GSK3 (Glycogen synthase kinase 3), Trypanosoma brucei [Q388M1]

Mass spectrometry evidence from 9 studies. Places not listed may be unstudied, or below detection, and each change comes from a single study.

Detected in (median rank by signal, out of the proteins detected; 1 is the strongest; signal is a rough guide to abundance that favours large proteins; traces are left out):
* bloodstream form [rank 220 of 3900 (1 study)]
* bloodstream-form parasites (Trypanosoma brucei brucei with Mus musculus) [rank 420 of 5300 (1 study)]
* cultured cells [rank 450 of 3100 (6 studies, 200 to 810)]

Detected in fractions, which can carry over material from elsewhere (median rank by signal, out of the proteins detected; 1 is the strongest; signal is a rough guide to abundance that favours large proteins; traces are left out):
* cultured cells, mitochondria-enriched fraction [rank 580 of 3000 (1 study)]